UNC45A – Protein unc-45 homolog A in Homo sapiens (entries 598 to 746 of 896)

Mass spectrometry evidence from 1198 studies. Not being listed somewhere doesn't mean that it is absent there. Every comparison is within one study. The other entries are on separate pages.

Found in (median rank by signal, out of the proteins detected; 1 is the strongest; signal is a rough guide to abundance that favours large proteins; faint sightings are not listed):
- triple-negative breast cancer cells — #1600 of 2300 (1 study)
- jejunal mucosa — #2700 of 6400 (1 study)
- LP-1 cells — #3000 of 8100 (1 study)
- HMEC-1 cells — #1900 of 3300 (1 study)
- microglia — #2800 of 7200 (1 study)
- epithelium overlying fibroblastic foci — #1700 of 2500 (1 study)
- cartilage chondrocytes — #1900 of 3100 (1 study)
- SW480 and SW620 cells — #2000 of 3700 (1 study)
- vertebra bone marrow — #2500 of 5400 (1 study)
- UMRC-2 cells — #1600 of 2400 (1 study)
- peripheral blood AML blasts — #2500 of 5500 (1 study)
- 143B cells — #2300 of 4500 (1 study)
- neutrophils — #1900 of 3100 (4 studies, 1600 to 2300)
- iPSC-derived podocytes — #2000 of 3400 (1 study)
- 3D bone model — #2000 of 3300 (1 study)
- HCT-15 cells — #2700 of 5900 (2 studies, 1700 to 3600)
- astrocytes (Homo sapiens with Human immunodeficiency virus 1 with Severe acute respiratory syndrome coronavirus 2) — #2600 of 5600 (1 study)
- vertebra — #2600 of 5700 (1 study)
- paraganglioma — #2100 of 3500 (1 study)
- KCNR cells — #3300 of 8700 (1 study)
- intestine — #1800 of 2600 (1 study)
- mature monocyte-derived dendritic cells — #2200 of 3800 (1 study)
- interventricular septum — #2600 of 5400 (1 study)
- pancreatic ductal adenocarcinoma xenograft (Homo sapiens with Mus musculus) — #1900 of 2800 (1 study)
- mature monocyte-derived dendritic cells (Homo sapiens with human herpesvirus 1) — #2200 of 3800 (1 study)
- OPM-2 cells — #3200 of 8100 (1 study)
- peripheral blood leukocytes — #2300 of 4100 (1 study)
- iPSC-derived dopaminergic neurons — #3400 of 8800 (1 study)
- primary hepatocytes — #2600 of 5400 (2 studies, 2600 to 2700)
- iPSC-derived neurons — #3000 of 6900 (5 studies, 1100 to 5500)
- left atrium — #2700 of 5300 (1 study)
- NCI-H1650 cells — #2100 of 3300 (1 study)
- bronchoalveolar lavage fluid — #2500 of 4600 (1 study)
- pelvis — #2700 of 5400 (1 study)
- cultured adipocytes — #2900 of 6000 (1 study)
- A375R cells — #2800 of 5600 (1 study)
- skull — #2400 of 4200 (2 studies, 2100 to 2700)
- T2 cells — #2600 of 4700 (1 study)
- kidney organoids — #2200 of 3500 (1 study)
- colorectal tumor — #2400 of 4000 (5 studies, 1600 to 2900)
- monocyte-derived mature dendritic cells (Homo sapiens with Human alphaherpesvirus 1) — #2400 of 3900 (1 study)
- pluripotent stem cells — #2900 of 5600 (1 study)
- monocyte-derived mature dendritic cells — #2400 of 3900 (1 study)
- brown adipocytes — #2100 of 3100 (1 study)
- THP-1 cells (Homo sapiens with Mycobacterium marinum) — #2100 of 3100 (1 study)
- HSC-6 cells — #2200 of 3200 (1 study)
- metastatic pancreatic ductal adenocarcinoma tumor — #3200 of 7000 (1 study)
- liver — #2700 of 4900 (14 studies, middle half 2200 to 2900)
- myocardium — #3000 of 6000 (1 study)
- tumor-associated macrophages — #2700 of 4700 (2 studies, 1400 to 4000)
- occipital artery — #2600 of 4200 (1 study)
- SK-N-SH cells — #2300 of 3300 (1 study)
- soleus muscle — #3000 of 5800 (1 study)
- cortical organoids — #2600 of 4100 (2 studies, 1900 to 3200)
- myotubes — #2800 of 4800 (1 study)
- OV231 cells — #3400 of 7200 (1 study)
- induced hepatocytes — #3100 of 5900 (1 study)
- heart left ventricle — #3300 of 6800 (2 studies, 3000 to 3700)
- iPSC-derived midbrain dopaminergic neurons — #3300 of 6800 (2 studies, 2300 to 4300)
- hepatocytes — #2800 of 4600 (4 studies, 2300 to 3200)
- telencephalic organoids — #3200 of 5900 (1 study)
- skull bone marrow — #2800 of 4300 (1 study)
- liver spheroids — #3200 of 5900 (1 study)
- high-grade glioma — #2800 of 4600 (1 study)
- SK-N-BE(2)-C cells — #2900 of 4700 (1 study)
- acute myeloid leukemia cells — #2800 of 4300 (1 study)
- brain organoids (Homo sapiens with Oropouche virus) — #3100 of 5200 (1 study)
- stem cell-derived islets — #2900 of 4700 (1 study)
- HSMM-C3 cells — #2800 of 4100 (1 study)
- articular chondrocytes — #3700 of 7200 (1 study)
- bile duct — #2900 of 4600 (1 study)
- left ventricle — #3500 of 6200 (3 studies, 660 to 4200)
- PEO1 cells — #3500 of 6300 (1 study)
- pelvis bone marrow — #3400 of 5500 (1 study)
- jejunal enterocytes — #3600 of 6200 (1 study)
- right atrium — #3300 of 5200 (2 studies, 3300 to 3400)
- substantia nigra — #3400 of 5200 (1 study)
- aortic smooth muscle cells — #3500 of 5300 (1 study)
- double-positive cells — #3700 of 5800 (1 study)
- cardiac organoids — #4200 of 6600 (1 study)
- choroid plexus organoids — #4100 of 6300 (1 study)
- neurons — #4000 of 5800 (1 study)
- germinal vesicle oocytes — #4100 of 6000 (1 study)
- white matter — #4500 of 6900 (1 study)
- brain — #4400 of 6300 (1 study)

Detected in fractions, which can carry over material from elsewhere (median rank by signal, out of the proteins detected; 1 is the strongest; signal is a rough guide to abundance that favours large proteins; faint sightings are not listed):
- HEK293 cells, chromatin — #160 of 4500 (1 study)
- K562 cells, NP-40-soluble fraction — #240 of 5400 (1 study)
- A3.01 cells, extracellular vesicles — #160 of 770 (1 study)
- metastatic melanoma tissue, extracellular vesicles — #480 of 6000 (1 study)
- primary NK cells, extracellular vesicles — #280 of 1700 (1 study)
- plasma cells, cell surface — #460 of 3500 (1 study)
- BEL-1 cells, cell surface — #400 of 2300 (1 study)
- HEK293 cells, polysome fractions 11-20 — #400 of 2300 (1 study)
- keratinocytes, integrin adhesion complexes — #330 of 1500 (1 study)
- HEK293 cells, soluble fraction — #580 of 4300 (1 study)
- HEK293 cells, polysome fractions 9-10 — #480 of 2900 (1 study)
- DiFi cells, extracellular nanoparticles — #330 of 1300 (1 study)
- SHEP21N cells, membranes — #560 of 3200 (1 study)
- Huh7 cells, cytoplasm — #760 of 5700 (1 study)
- fibroblasts, cytosol (Homo sapiens with Murine respirovirus) — #780 of 5900 (1 study)
- MCF-7 cells, extracellular vesicles — #450 of 2000 (1 study)
- fibroblasts, cytosol — #800 of 6100 (1 study)
- Jurkat cells, extracellular vesicles — #680 of 4100 (2 studies, 500 to 850)
- MDA-MB-231 cells, culture medium — #580 of 3000 (1 study)
- naive pluripotent stem cells, chromatin — #850 of 5600 (1 study)
- IMR-90 cells, insoluble fraction — #970 of 7300 (1 study)
- HCT116 cells, cytoplasm — #630 of 2700 (1 study)
- fibroblasts, organelles — #1000 of 6700 (1 study)
- HBEC34-KT cells, culture medium — #900 of 5000 (1 study)
- pancreatic cancer cell lines, nucleus — #670 of 2800 (1 study)
- fibroblasts, organelles (Homo sapiens with Murine respirovirus) — #1000 of 6700 (1 study)
- HEK293 cells, cytosol — #770 of 3500 (1 study)
- NCI-H358 cells in decellularized lung scaffold, extracellular matrix extract (Homo sapiens with Rattus norvegicus) — #720 of 3000 (1 study)
- HEK293T cells, FUS droplets — #650 of 2400 (1 study)
- HEK293F cells, cytoplasm — #1000 of 5700 (1 study)
- KOPN-8 cells, cell surface — #620 of 2100 (1 study)
- blood plasma, depleted of abundant proteins — #780 of 3100 (2 studies, 330 to 1200)
- BV-173 cells, cell surface — #710 of 2500 (1 study)
- LAPC-4 cells, extracellular vesicles — #1100 of 5600 (1 study)
- LNCaP cells, extracellular vesicles — #910 of 3800 (1 study)
- PNT2 cells, membranes — #840 of 3000 (1 study)
- T128 cells, cell surface — #810 of 2800 (1 study)
- brain microvascular endothelial cells, extracellular vesicles — #840 of 2900 (1 study)
- RPMI 8226 cells, cell surface — #980 of 3400 (1 study)
- AMO-1 cells, cell surface — #960 of 3300 (1 study)
- cerebral cortex, microvessels — #1400 of 6100 (1 study)
- foreskin fibroblasts, cytoplasm — #1400 of 5900 (1 study)
- HCT116 cells, membranes — #1100 of 3800 (1 study)
- HEK293T cells, microsomes — #1600 of 6400 (1 study)
- BLaER1 cells, chromatin — #1400 of 4800 (1 study)
- NBL-S cells, plasma membrane — #1400 of 4800 (1 study)
- fibroblasts, nucleus — #1700 of 6600 (1 study)
- fibroblasts, nucleus (Homo sapiens with Murine respirovirus) — #1700 of 6600 (1 study)
- engineered vascular tissue, soluble extract — #2200 of 8100 (1 study)
- engineered vascular tissue, ECM-enriched extract (guanidine) — #2200 of 7800 (1 study)
- glioblastoma cells, mitochondria-associated membranes — #2200 of 7500 (1 study)

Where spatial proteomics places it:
- cytosol — U2OS cells, HFFF2 cells, HEK293 cells, SGBS adipocytes, SGBS preadipocytes, THP-1 cells, iPSC-CMs, CFBE41o- cells, A549 cells

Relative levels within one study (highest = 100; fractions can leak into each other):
- MCF7 cells 100, LCC2 cells 78, SK-BR-3 cells 71, HCC1954 cells 70, down to BT-549 cells 48
- MCF7 cells 100, BT-20 cells 82, HCC1419 cells 76, T47D cells 73, down to CAL-51 cells 56
- liver sinusoidal endothelial cells 100, hepatic stellate cells 58, Kupffer cells 22, hepatocytes 13
- BEL-1 cells cell surface 100, KOPN-8 cells cell surface 58, BV-173 cells cell surface 53, RS4;11 cells cell surface 37, down to SEM cells cell surface 11
- HEL92.1.7 cells 100, Mono-Mac-6 cells 94, U-937 cells 89, Kasumi-1 cells 85, down to PLB-985 cells 37
- SK-MEL-3 cells 100, G-361 cells 90, SK-MEL-1 cells 76, SH-4 cells 68, down to A375 cells 50
- KYSE-270 cells 100, SU.86.86 cells 28, COR-L24 cells 24, TT cells 24
- PNT2 cells membranes 100, Caco-2 cells membranes 41, SK-BR-3 cells membranes 23
- fractions of trophectoderm stem cells: nanovesicles 100, whole 55, extracellular vesicles 39
- CAL-33 cells 100, HEK293T cells 84, SK-N-AS cells 42, Jurkat cells 37
- PLC/PRF/5 cells 100, HuH-1 cells 81, PH5CH hepatocytes 74, HLF cells 72, down to SNU-182 cells 33
- MCF7 cells 100, NCI-H2030 cells 77, LPS141 cells 63, A431 cells 53, down to BLM cells 41